Title: Saccharomyces cerevisiae FSH1 Family of serine hydrolases 1 [P38777]

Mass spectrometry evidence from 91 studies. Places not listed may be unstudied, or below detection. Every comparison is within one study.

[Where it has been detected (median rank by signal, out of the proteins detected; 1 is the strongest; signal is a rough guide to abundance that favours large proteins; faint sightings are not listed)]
cultured cells; #630 of 3000 (85 studies, middle half 460 to 820)
colonies; #580 of 2500 (1 study)

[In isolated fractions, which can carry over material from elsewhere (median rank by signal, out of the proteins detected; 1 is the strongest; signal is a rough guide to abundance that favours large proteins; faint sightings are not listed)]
cultured cells, soluble fraction; #270 of 2700 (3 studies, 240 to 520)
cultured cells, cytosol; #340 of 2600 (1 study)
cultured cells, vacuoles; #330 of 2000 (1 study)
cultured cells, 78,000 g pellet; #490 of 2800 (1 study)
cultured cells, 24,000 g pellet; #710 of 3400 (1 study)
cultured cells, insoluble fraction; #690 of 2800 (1 study)
cultured cells, 12,000 g pellet; #840 of 3600 (1 study)
cultured cells, 3,000 g pellet; #960 of 3900 (1 study)
cultured cells, 1,000 g pellet; #980 of 3900 (1 study)
cultured cells, 6,000 g pellet; #1000 of 4000 (1 study)

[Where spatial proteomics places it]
cytosol; yeast cells

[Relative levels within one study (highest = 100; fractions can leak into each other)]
fractions of cultured cells: whole 100, crude membranes 22, carbonate-washed membranes 4, ER membranes, Rtn1 immunoisolation 2
fractions of cultured cells: 30 kDa filter retentate 100, 50 kDa filter retentate 74, 100 kDa filter retentate 44
fractions of cultured cells: cytosol 100, 78,000 g pellet 44, 3,000 g pellet 40, 24,000 g pellet 37, down to 12,000 g pellet 32

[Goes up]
Saccharomyces cerevisiae P1 strain colonies grown 4 days on GMA medium; whi2 deletion vs wild type: 1.8-fold (n=3)
Saccharomyces cerevisiae P1 strain colonies grown 4 days on GMA medium; psr1 psr2 double deletion vs wild type: 2-fold (n=3)
soluble fraction of Saccharomyces cerevisiae cultures; 46 °C for 30 min vs 25 °C: 2.1-fold (n=3)
BY4741 yeast cells; NatB catalytic subunit (naa20) knockout vs wild type, both in synthetic complete medium at 30 °C: 1.9-fold (n=4)
glucose-limited chemostat cultures of Saccharomyces cerevisiae CEN.PK113-7D; two-compartment scale-down system with glucose gradients vs single well-mixed chemostat: 1.8-fold (n=18)
chromatin fraction of alpha-factor G1-arrested Saccharomyces cerevisiae cells; Zeocin vs untreated, in wild-type cells: 1.4-fold (n=3)
Saccharomyces cerevisiae BY4741 yeast cells; spe1 deletion vs wild type, both under 6 h nitrogen starvation: 1.9-fold (n=4)
Saccharomyces cerevisiae W303-derived yeast cells; atg13 deletion vs wild type, both under nitrogen starvation: 1.5-fold (n=3)
Saccharomyces cerevisiae W303-derived yeast cells; atg13 pho81 double deletion vs wild type, both under nitrogen starvation: 1.6-fold (n=3)
clarified lysate of Saccharomyces cerevisiae BY4742 cells from log-phase culture; desiccated and rehydrated soluble fraction vs total lysate: 1.8-fold (n=3)

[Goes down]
wild-type Saccharomyces cerevisiae cells grown in SCD medium; tunicamycin (4 h) vs untreated: 1.8-fold (n=4)
wild-type Saccharomyces cerevisiae cells grown in SCD medium; tunicamycin (4 h) vs untreated, in rpn4 deletion cells: 1.8-fold (n=4)
diploid SK1 budding yeast cells; 5 h vs 0 h in sporulation medium: 1.6-fold (n=3)
diploid SK1 budding yeast cells; 10 h vs 0 h in sporulation medium: 2.1-fold (n=3)
whole-cell homogenate of Saccharomyces cerevisiae (strain SSY122) cells grown in SCD medium; 2 ug/ml tunicamycin (3 h) vs untreated: 1.7-fold (n=3)
whole cells of Saccharomyces cerevisiae strain BY4741; oleate vs glucose as carbon source: 2-fold (n=4)
haploid Saccharomyces cerevisiae cells grown in SCD medium; prior heat shock vs no heat shock, 1 h glucose starvation with antimycin A: 1.8-fold (n=4)

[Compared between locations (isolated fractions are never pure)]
Saccharomyces cerevisiae cells expressing Elo3 bait grown in SCD complete medium; Elo3-isolated ER membranes vs whole cell lysate: 10-fold lower (n=3)
Saccharomyces cerevisiae cells expressing Rtn1 bait grown in SCD complete medium; Rtn1-isolated ER membranes vs whole cell lysate: 5.2-fold lower (n=3)